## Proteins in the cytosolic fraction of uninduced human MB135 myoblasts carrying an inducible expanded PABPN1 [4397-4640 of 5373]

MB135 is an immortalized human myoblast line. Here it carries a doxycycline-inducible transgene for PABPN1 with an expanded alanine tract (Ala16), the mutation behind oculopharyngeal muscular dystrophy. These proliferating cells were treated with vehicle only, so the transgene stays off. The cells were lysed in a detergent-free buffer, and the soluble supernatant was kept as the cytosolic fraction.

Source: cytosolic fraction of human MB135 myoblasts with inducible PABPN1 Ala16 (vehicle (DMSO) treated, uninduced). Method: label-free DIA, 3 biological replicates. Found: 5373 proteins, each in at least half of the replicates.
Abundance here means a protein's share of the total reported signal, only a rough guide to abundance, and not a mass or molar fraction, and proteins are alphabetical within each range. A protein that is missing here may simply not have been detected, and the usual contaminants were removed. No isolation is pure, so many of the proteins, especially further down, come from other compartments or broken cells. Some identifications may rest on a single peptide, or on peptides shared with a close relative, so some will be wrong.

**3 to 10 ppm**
AACS (Acetoacetyl-CoA synthetase): usual location: cytoplasm and cytosol; AFG2B (ATPase family gene 2 protein homolog B): usual location: cytoplasm and cytoskeleton; ALS2 (Alsin); ANKRD52 (Serine/threonine-protein phosphatase 6 regulatory ankyrin repeat subunit C); ARHGAP24 (Rho GTPase-activating protein 24): usual location: cytoplasm and cytoskeleton; ARHGEF28 (Rho guanine nucleotide exchange factor 28): usual location: cytoplasm and cell membrane; ARPC5L (Actin-related protein 2/3 complex subunit 5-like protein): usual location: cytoplasm and cytoskeleton; ARRB2 (Beta-arrestin-2): usual location: cytoplasm and nucleus; ATG16L1 (Autophagy-related protein 16-1): usual location: cytoplasm and preautophagosomal structure membrane; ATG2B (Autophagy-related protein 2 homolog B): usual location: preautophagosomal structure membrane and lipid droplet; ATP11C (Phospholipid-transporting ATPase IG): usual location: cell membrane and endoplasmic reticulum; AURKA (Aurora kinase A): usual location: cytoplasm and cytoskeleton; B3GLCT (Beta-1,3-glucosyltransferase): usual location: endoplasmic reticulum; BCAR3 (Breast cancer anti-estrogen resistance protein 3): usual location: cytoplasm and cell junction; BLOC1S2 (Biogenesis of lysosome-related organelles complex 1 subunit 2): usual location: cytoplasm and cytoskeleton; BLOC1S4 (Biogenesis of lysosome-related organelles complex 1 subunit 4): usual location: cytoplasm; BMP1 (Bone morphogenetic protein 1): usual location: Golgi and secreted; BOP1 (Ribosome biogenesis protein BOP1): usual location: nucleus and nucleolus; BPGM (Bisphosphoglycerate mutase).
BST1 (ADP-ribosyl cyclase/cyclic ADP-ribose hydrolase 2): usual location: cell membrane; BTD (Biotinidase): usual location: secreted and extracellular space; BUD13 (BUD13 homolog): usual location: nucleus; C2orf49 (Ashwin): usual location: nucleus; CAMK1 (Calcium/calmodulin-dependent protein kinase type 1): usual location: cytoplasm and nucleus; CAMSAP1 (Calmodulin-regulated spectrin-associated protein 1): usual location: cytoplasm and cytoskeleton; CAMSAP2 (Calmodulin-regulated spectrin-associated protein 2): usual location: cytoplasm and cytoskeleton; CASP4 (Caspase-4): usual location: cytoplasm and cytosol; CCDC90B (Coiled-coil domain-containing protein 90B, mitochondrial): usual location: mitochondrion; CCNB1 (G2/mitotic-specific cyclin-B1): usual location: cytoplasm and nucleus; CCZ1B/CCZ1 (Vacuolar fusion protein CCZ1 homolog B): usual location: lysosome; CDC26 (Anaphase-promoting complex subunit CDC26): usual location: nucleus; CDCA3 (Cell division cycle-associated protein 3): usual location: cytoplasm and cytosol; CDK17 (Cyclin-dependent kinase 17); CDON (Cell adhesion molecule-related/down-regulated by oncogenes): usual location: cell membrane; CENPT (Centromere protein T): usual location: nucleus and chromosome; CEP57 (Centrosomal protein of 57 kDa): usual location: nucleus and cytoplasm; CETN2 (Centrin-2): usual location: cytoplasm and cytoskeleton; CHCHD6 (MICOS complex subunit MIC25): usual location: mitochondrion.
CHST3 (Carbohydrate sulfotransferase 3): usual location: Golgi; CKM (Creatine kinase M-type): usual location: cytoplasm; CLIP2 (CAP-Gly domain-containing linker protein 2): usual location: cytoplasm and cytoskeleton; CPNE2 (Copine-2): usual location: cytoplasm and nucleus; CPS1 (Carbamoyl-phosphate synthase [ammonia], mitochondrial): usual location: mitochondrion and nucleus; CRTC3 (CREB-regulated transcription coactivator 3): usual location: nucleus and cytoplasm; CRYBG1 (Beta/gamma crystallin domain-containing protein 1); CSNK1G1/CSNK1G3 (Casein kinase I isoform gamma-1): usual location: cytoplasm; CTDSP1 (Carboxy-terminal domain RNA polymerase II polypeptide A small phosphatase 1): usual location: nucleus; CTU2 (Cytoplasmic tRNA 2-thiolation protein 2): usual location: cytoplasm; DDX18 (ATP-dependent RNA helicase DDX18): usual location: nucleus and nucleolus; DDX20 (Probable ATP-dependent RNA helicase DDX20): usual location: cytoplasm and nucleus; DDX21 (Nucleolar RNA helicase 2): usual location: nucleus and nucleolus; DDX47 (Probable ATP-dependent RNA helicase DDX47): usual location: nucleus and nucleolus; DENND4C (DENN domain-containing protein 4C): usual location: cytoplasmic vesicle membrane and cell membrane; DENND5A/DENND5B (DENN domain-containing protein 5A): usual location: Golgi; DGLUCY (D-glutamate cyclase, mitochondrial): usual location: mitochondrion; DHX32 (Putative pre-mRNA-splicing factor ATP-dependent RNA helicase DHX32): usual location: nucleus and mitochondrion; DNAJC1 (DnaJ homolog subfamily C member 1): usual location: endoplasmic reticulum and nucleus.
DOK7 (Protein Dok-7): usual location: cell membrane and synapse; DUSP4 (Dual specificity protein phosphatase 4): usual location: nucleus; DYRK1A/DYRK1B (Dual specificity tyrosine-phosphorylation-regulated kinase 1A): usual location: nucleus; EFNB1 (Ephrin-B1): usual location: cell membrane and membrane raft; EIF4ENIF1 (Eukaryotic translation initiation factor 4E transporter): usual location: cytoplasm and p-body; EMC8 (ER membrane protein complex subunit 8): usual location: endoplasmic reticulum; EMILIN1 (EMILIN-1): usual location: secreted and extracellular space; EPN2 (Epsin-2): usual location: cytoplasm and cytoplasmic vesicle; EPX (Eosinophil peroxidase): usual location: cytoplasmic granule; ERCC5 (DNA excision repair protein ERCC-5): usual location: nucleus and chromosome; FABP3 (Fatty acid-binding protein, heart): usual location: cytoplasm; FAM118B (Protein FAM118B): usual location: nucleus and cajal body; FAM234B (Protein FAM234B): usual location: membrane and Golgi; FBL (rRNA 2'-O-methyltransferase fibrillarin): usual location: nucleus and nucleolus; FBXO30 (F-box only protein 30); FBXW11 (F-box/WD repeat-containing protein 11): usual location: cytoplasm and nucleus; FDX2 (Ferredoxin-2, mitochondrial): usual location: mitochondrion; FERRY3 (Ferry endosomal RAB5 effector complex subunit 3): usual location: cytoplasm and early endosome; FLAD1 (FAD synthase): usual location: mitochondrion and cytoplasm.
FOXRED1 (FAD-dependent oxidoreductase domain-containing protein 1): usual location: mitochondrion; FRMD4A (FERM domain-containing protein 4A): usual location: cytoplasm and cytoskeleton; FRMD6 (FERM domain-containing protein 6): usual location: cytoplasm and cell membrane; FTSJ3 (pre-rRNA 2'-O-ribose RNA methyltransferase FTSJ3): usual location: nucleus and nucleolus; GFER (FAD-linked sulfhydryl oxidase ALR): usual location: mitochondrion and cytoplasm; GJA1 (Gap junction alpha-1 protein): usual location: cell membrane and cell junction; GLMP (Glycosylated lysosomal membrane protein): usual location: lysosome; GNL3L (Guanine nucleotide-binding protein-like 3-like protein): usual location: nucleus and nucleolus; GOLGA1 (Golgin subfamily A member 1): usual location: Golgi and cytoplasmic vesicle; GPSM1 (G-protein-signaling modulator 1): usual location: cytoplasm and cytosol; H1-2 (Histone H1.2): usual location: nucleus and chromosome; H2AC11/H2AC7/H2AC20/… (Histone H2A type 1): usual location: nucleus and chromosome; HAUS7 (HAUS augmin-like complex subunit 7): usual location: cytoplasm and cytoskeleton; HEATR1 (HEAT repeat-containing protein 1): usual location: nucleus and nucleolus; HECTD3 (E3 ubiquitin-protein ligase HECTD3): usual location: cytoplasm and perinuclear region; HLA-E (HLA class I histocompatibility antigen, alpha chain E): usual location: cell membrane and Golgi; HMMR (Hyaluronan mediated motility receptor): usual location: cell surface and cytoplasm; HRAS (GTPase HRas): usual location: cell membrane and Golgi; HSD3B7 (3 beta-hydroxysteroid dehydrogenase type 7): usual location: endoplasmic reticulum.
IFIT1 (Antiviral innate immune response effector IFIT1): usual location: cytoplasm; IFT74 (Intraflagellar transport protein 74 homolog): usual location: cell projection and cilium; IL17RA (Interleukin-17 receptor A): usual location: cell membrane and secreted; INTS13 (Integrator complex subunit 13): usual location: nucleus and cytoplasm; INTS7 (Integrator complex subunit 7): usual location: nucleus and chromosome; IRAK1 (Interleukin-1 receptor-associated kinase 1): usual location: cytoplasm and nucleus; IRAK4 (Interleukin-1 receptor-associated kinase 4): usual location: cytoplasm; ITM2B (Integral membrane protein 2B): usual location: Golgi and cell membrane; ITPRID2 (Protein ITPRID2): usual location: cytoplasm; KAT8 (Histone acetyltransferase KAT8): usual location: nucleus and chromosome; KDM5A (Lysine-specific demethylase 5A): usual location: nucleus and nucleolus; KIF14 (Kinesin-like protein KIF14): usual location: nucleus and cytoplasm; L2HGDH (L-2-hydroxyglutarate dehydrogenase, mitochondrial): usual location: mitochondrion; LEO1 (RNA polymerase-associated protein LEO1): usual location: nucleus; LLPH (Protein LLP homolog): usual location: nucleus and nucleolus; LRRC58 (Leucine-rich repeat-containing protein 58); MACO1 (Macoilin): usual location: nucleus and cell projection; MAGED1 (Melanoma-associated antigen D1): usual location: cytoplasm and cell membrane; MAIP1 (m-AAA protease-interacting protein 1, mitochondrial): usual location: mitochondrion.
MAP3K3/MAP3K2 (Mitogen-activated protein kinase kinase kinase 3); MAPK7 (Mitogen-activated protein kinase 7): usual location: cytoplasm and nucleus; MCAT (Malonyl-CoA-acyl carrier protein transacylase, mitochondrial): usual location: mitochondrion; MED20 (Mediator of RNA polymerase II transcription subunit 20): usual location: nucleus; MED27 (Mediator of RNA polymerase II transcription subunit 27): usual location: nucleus; METTL13 (eEF1A lysine and N-terminal methyltransferase): usual location: cytoplasm and nucleus; MGAT4B (Alpha-1,3-mannosyl-glycoprotein 4-beta-N-acetylglucosaminyltransferase B): usual location: Golgi; MIB1 (E3 ubiquitin-protein ligase MIB1): usual location: cytoplasm and cytoskeleton; MLST8 (Target of rapamycin complex subunit LST8): usual location: lysosome and cytoplasm; MOCS2 (Molybdopterin synthase catalytic subunit): usual location: cytoplasm and cytosol; MORC3 (MORC family CW-type zinc finger protein 3): usual location: nucleus and nucleoplasm; MOV10 (Helicase MOV-10): usual location: cytoplasm and p-body; MT1L (Metallothionein-1L); MTNAP1 (Mitochondrial nucleoid-associated protein 1): usual location: mitochondrion; MTX3 (Metaxin-3): usual location: mitochondrion; MYH7 (Myosin-7): usual location: cytoplasm and myofibril; NCBP3 (Nuclear cap-binding protein subunit 3): usual location: nucleus and cytoplasm; NFS1 (Cysteine desulfurase): usual location: mitochondrion and cytoplasm; NHP2 (H/ACA ribonucleoprotein complex subunit 2): usual location: nucleus and nucleolus.
NID1 (Nidogen-1): usual location: secreted and extracellular space; NIFK (MKI67 FHA domain-interacting nucleolar phosphoprotein): usual location: nucleus and nucleolus; NMRK1 (Nicotinamide riboside kinase 1); NOLC1 (Nucleolar and coiled-body phosphoprotein 1): usual location: nucleus and nucleolus; NOP16 (Nucleolar protein 16): usual location: nucleus and nucleolus; NOP2 (28S rRNA (cytosine(4447)-C(5))-methyltransferase): usual location: nucleus and nucleolus; NPHP3 (Nephrocystin-3): usual location: cell projection and cilium; NPR2 (Atrial natriuretic peptide receptor 2): usual location: cell membrane; NTAN1 (Protein N-terminal asparagine amidohydrolase): usual location: cytoplasm; OSBPL2 (Oxysterol-binding protein-related protein 2): usual location: cytoplasm and cytosol; PAK1IP1 (p21-activated protein kinase-interacting protein 1): usual location: nucleus and nucleolus; PCDHGC3/PCDHGA10 (Protocadherin gamma-C3): usual location: cell membrane; PCIF1 (mRNA (2'-O-methyladenosine-N(6)-)-methyltransferase): usual location: nucleus; PCYOX1L (Prenylcysteine oxidase 1-like): usual location: secreted; PDE10A (cAMP and cAMP-inhibited cGMP 3',5'-cyclic phosphodiesterase 10A): usual location: cytoplasm and cytosol; PDE4DIP (Myomegalin): usual location: Golgi and cytoplasm; PEX6 (Peroxisomal ATPase PEX6): usual location: cytoplasm and cytosol; PHC3 (Polyhomeotic-like protein 3): usual location: nucleus; PHF2 (Lysine-specific demethylase PHF2): usual location: nucleus and nucleolus.
PHRF1 (PHD and RING finger domain-containing protein 1); PIK3C2A (Phosphatidylinositol 4-phosphate 3-kinase C2 domain-containing subunit alpha): usual location: cell membrane and cytoplasmic vesicle; PIK3R1 (Phosphatidylinositol 3-kinase regulatory subunit alpha); PITPNM1 (Membrane-associated phosphatidylinositol transfer protein 1): usual location: cytoplasm and Golgi; PJA2 (E3 ubiquitin-protein ligase Praja-2): usual location: cytoplasm and cell membrane; PLRG1 (Pleiotropic regulator 1): usual location: nucleus; PNMA1 (Paraneoplastic antigen Ma1): usual location: nucleus and nucleolus; POLR3B (DNA-directed RNA polymerase III subunit RPC2): usual location: nucleus and cytoplasm; POMGNT1 (Protein O-linked-mannose beta-1,2-N-acetylglucosaminyltransferase 1): usual location: Golgi; PPIE (Peptidyl-prolyl cis-trans isomerase E): usual location: nucleus; PPP1R10 (Serine/threonine-protein phosphatase 1 regulatory subunit 10): usual location: nucleus and chromosome; PPP1R11 (E3 ubiquitin-protein ligase PPP1R11); PRMT3 (Protein arginine N-methyltransferase 3): usual location: cytoplasm and cytosol; PRPF38B (Pre-mRNA-splicing factor 38B): usual location: nucleus; PRRC2B (Protein PRRC2B); PTPMT1 (Phosphatidylglycerophosphatase and protein-tyrosine phosphatase 1): usual location: mitochondrion; PUM3 (Pumilio homolog 3): usual location: nucleus and nucleolus; RABEP1 (Rab GTPase-binding effector protein 1): usual location: cytoplasm and early endosome; RAP2C (Ras-related protein Rap-2c): usual location: cytoplasm and recycling endosome membrane.
RAPGEF6 (Rap guanine nucleotide exchange factor 6): usual location: cytoplasm and cell membrane; RBM27 (RNA-binding protein 27): usual location: cytoplasm and nucleus; RBM28 (RNA-binding protein 28): usual location: nucleus and nucleolus; RBM5 (RNA-binding protein 5): usual location: nucleus; RBSN (Rabenosyn-5): usual location: cell membrane and early endosome membrane; RCC1 (Regulator of chromosome condensation): usual location: nucleus and chromosome; RERG (Ras-related and estrogen-regulated growth inhibitor): usual location: cytoplasm; RFLNA (Refilin-A): usual location: cytoplasm and cytoskeleton; RGL2 (Ral guanine nucleotide dissociation stimulator-like 2); RHBDD2 (Rhomboid domain-containing protein 2): usual location: Golgi; RIF1 (Telomere-associated protein RIF1): usual location: nucleus and chromosome; RPP40 (Ribonuclease P protein subunit p40): usual location: nucleus and nucleolus; RPUSD3 (Mitochondrial mRNA pseudouridine synthase RPUSD3): usual location: mitochondrion; RSL1D1 (Ribosomal L1 domain-containing protein 1): usual location: nucleus and nucleolus; RTKN (Rhotekin); RUSF1 (RUS family member 1): usual location: membrane; RXRB (Retinoic acid receptor RXR-beta): usual location: nucleus and cytoplasm; SAAL1 (Protein SAAL1): usual location: nucleus; SACS (Sacsin): usual location: cytoplasm.
SAFB (Scaffold attachment factor B1): usual location: nucleus; SARM1 (NAD(+) hydrolase SARM1): usual location: cytoplasm and cell projection; SAV1 (Protein salvador homolog 1): usual location: nucleus and cytoplasm; SBNO1 (Protein strawberry notch homolog 1): usual location: nucleus; SCAF4/SCAF8 (SR-related and CTD-associated factor 4): usual location: nucleus; SETMAR (Histone-lysine N-methyltransferase SETMAR): usual location: nucleus and chromosome; SHKBP1 (SH3KBP1-binding protein 1): usual location: lysosome; SIDT2 (SID1 transmembrane family member 2): usual location: lysosome and cell membrane; SIPA1L1 (Signal-induced proliferation-associated 1-like protein 1): usual location: cytoplasm and cytoskeleton; SLC25A36 (Solute carrier family 25 member 36): usual location: mitochondrion; SLC2A3 (Solute carrier family 2, facilitated glucose transporter member 3): usual location: cell membrane and perikaryon; SLC35E1 (Solute carrier family 35 member E1): usual location: membrane; SLC39A1 (Zinc transporter ZIP1): usual location: cell membrane and endoplasmic reticulum; SLC9A6 (Sodium/hydrogen exchanger 6): usual location: endosome membrane and recycling endosome membrane; SMARCC1 (SWI/SNF complex subunit SMARCC1): usual location: nucleus and cytoplasm; SNRNP40 (U5 small nuclear ribonucleoprotein 40 kDa protein): usual location: nucleus; SNX30 (Sorting nexin-30): usual location: early endosome membrane; SPIN1 (Spindlin-1): usual location: nucleus and nucleolus; SRBD1 (S1 RNA-binding domain-containing protein 1).
SRGAP1 (SLIT-ROBO Rho GTPase-activating protein 1); STAG2 (Cohesin subunit SA-2): usual location: nucleus and chromosome; STARD7 (StAR-related lipid transfer protein 7, mitochondrial): usual location: mitochondrion; STYXL2 (Serine/threonine/tyrosine-interacting-like protein 2): usual location: cytoplasm and myofibril; SUPT4H1 (Transcription elongation factor SPT4): usual location: nucleus; TAMM41 (Phosphatidate cytidylyltransferase, mitochondrial): usual location: mitochondrion; TAOK3 (Serine/threonine-protein kinase TAO3): usual location: cytoplasm and cell membrane; TBC1D22A (TBC1 domain family member 22A); TDRD3 (Tudor domain-containing protein 3): usual location: cytoplasm and nucleus; TELO2 (Telomere length regulation protein TEL2 homolog): usual location: cytoplasm and membrane; TIMM21 (Mitochondrial import inner membrane translocase subunit Tim21): usual location: mitochondrion; TIMP2 (Metalloproteinase inhibitor 2): usual location: secreted; TMA16 (Translation machinery-associated protein 16): usual location: nucleus; TMBIM6 (Bax inhibitor 1): usual location: endoplasmic reticulum; TMEM120A (Transmembrane protein 120A): usual location: cell membrane and nucleus; TMEM175 (Endosomal/lysosomal proton channel TMEM175): usual location: endosome membrane and lysosome; TMEM219 (Insulin-like growth factor-binding protein 3 receptor): usual location: cell membrane; TMEM68 (DGAT1/2-independent enzyme synthesizing storage lipids): usual location: endoplasmic reticulum; TPRG1L (Tumor protein p63-regulated gene 1-like protein): usual location: cytoplasmic vesicle and secretory vesicle.
TRADD (Tumor necrosis factor receptor type 1-associated DEATH domain protein): usual location: nucleus and cytoplasm; TRAF6 (TNF receptor-associated factor 6): usual location: cytoplasm and cell cortex; TRAPPC6B (Trafficking protein particle complex subunit 6B): usual location: Golgi and endoplasmic reticulum; TRPT1 (tRNA 2'-phosphotransferase 1); TRPV2 (Transient receptor potential cation channel subfamily V member 2): usual location: cell membrane and cytoplasm; TXNDC15 (Thioredoxin domain-containing protein 15): usual location: cell projection and cilium membrane; UBE2G1 (Ubiquitin-conjugating enzyme E2 G1); UBE3C (Ubiquitin-protein ligase E3C); UBR5 (E3 ubiquitin-protein ligase UBR5): usual location: nucleus and cytoplasm; UPF3B (Regulator of nonsense transcripts 3B): usual location: nucleus and cytoplasm; WAC (WW domain-containing adapter protein with coiled-coil): usual location: nucleus; WDR20 (WD repeat-containing protein 20): usual location: cytoplasm and nucleus; WWC3 (Protein WWC3): usual location: cytoplasm and cytosol; XPC (DNA repair protein complementing XP-C cells): usual location: nucleus and chromosome; ZFYVE16 (Zinc finger FYVE domain-containing protein 16): usual location: cytoplasm and early endosome membrane; ZMAT3 (Zinc finger matrin-type protein 3): usual location: nucleus and nucleolus.